Toxoplasma gondii Putative transmembrane protein (TGGT1_410370)

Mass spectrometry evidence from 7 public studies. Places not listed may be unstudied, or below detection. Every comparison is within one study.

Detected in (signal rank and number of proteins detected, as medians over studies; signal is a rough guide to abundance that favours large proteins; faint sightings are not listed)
- cultured cells — rank 76 of 2600 (1 study)
- tachyzoites — rank 250 of 4400 (3 studies, 150 to 350)

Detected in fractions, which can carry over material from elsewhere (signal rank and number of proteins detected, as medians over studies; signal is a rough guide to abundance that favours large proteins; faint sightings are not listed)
- tachyzoites, exosomes — rank 19 of 320 (1 study)
- tachyzoites, secreted proteins — rank 30 of 610 (1 study)
- tachyzoites, vesicle-depleted supernatant — rank 33 of 510 (1 study)
- tachyzoites, cytoskeleton — rank 66 of 980 (1 study)
- tachyzoites, ectosomes — rank 57 of 230 (1 study)

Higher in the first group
- Toxoplasma gondii infection vs uninfected — cultured human cells — quantified only in infected (n=6)
- Toxoplasma gondii infection vs uninfected — mitochondria enriched from cultured human cells — quantified only in infected (n=3)
- iron depletion (deferoxamine) vs control — Toxoplasma gondii GT1 tachyzoites purified from infected human foreskin fibroblast cultures — 1.7-fold (n=3)